**Drosophila melanogaster Agpat4 – 1-Acylglycerol-3-phosphate O-acyltransferase 4, isoform A**

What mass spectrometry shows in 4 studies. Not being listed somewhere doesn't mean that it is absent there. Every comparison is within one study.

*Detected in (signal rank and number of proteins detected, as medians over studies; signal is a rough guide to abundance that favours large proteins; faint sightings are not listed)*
  larva | #1000 of 5100 (2 studies, 900 to 1200)
  midgut | #690 of 1900 (2 studies, 560 to 830)
  prepupa | #2600 of 6900 (1 study)

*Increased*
  heterozygous dilp1 mutation vs mtDNA mutator alone [whole third instar Drosophila melanogaster larvae]: 1.8-fold (n=4)

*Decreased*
  POLγ exonuclease-deficient mtDNA mutator vs tamas wild-type control [fat body of third instar Drosophila melanogaster larvae]: 1.6-fold (n=4)